# acox-1.6 Acyl-coenzyme A oxidase in Caenorhabditis elegans

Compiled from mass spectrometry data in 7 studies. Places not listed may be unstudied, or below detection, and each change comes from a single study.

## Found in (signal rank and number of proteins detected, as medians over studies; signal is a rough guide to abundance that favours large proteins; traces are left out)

- young adult  rank 2600 of 5200 (2 studies, 2500 to 2700)
- whole organism  rank 3100 of 5100 (3 studies, 1400 to 3300)
- whole animal  rank 3900 of 6000 (1 study)

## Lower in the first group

- day 15 vs day 1 of adulthood, wild type, in whole adult C. elegans worms: 4.1× (n=4)
- 200 µg/mL silica nanoparticles vs water mock control, in whole 4-day-old adult Caenorhabditis elegans EG1285 unc-47p::GFP GABAergic reporter worms: 3.9× (n=6)